## Pre-mRNA-splicing regulator, putative (PF3D7_1230800) in Plasmodium falciparum [Q8I5B2]

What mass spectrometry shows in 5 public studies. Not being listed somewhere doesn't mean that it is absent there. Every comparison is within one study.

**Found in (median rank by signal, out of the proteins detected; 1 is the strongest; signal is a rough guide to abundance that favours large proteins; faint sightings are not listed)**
- gametocytes	#610 of 4300 (1 study)
- asexual blood stage (Plasmodium falciparum with Homo sapiens)	#990 of 5900 (1 study)
- cultured cells	#1300 of 3800 (2 studies, 1200 to 1300)
- cultured cells (Plasmodium falciparum with Homo sapiens)	#1400 of 2500 (1 study)

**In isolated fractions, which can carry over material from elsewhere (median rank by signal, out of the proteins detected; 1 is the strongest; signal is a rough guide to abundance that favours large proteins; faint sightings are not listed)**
- gametocytes, 25-35% sucrose fraction	#230 of 1600 (1 study)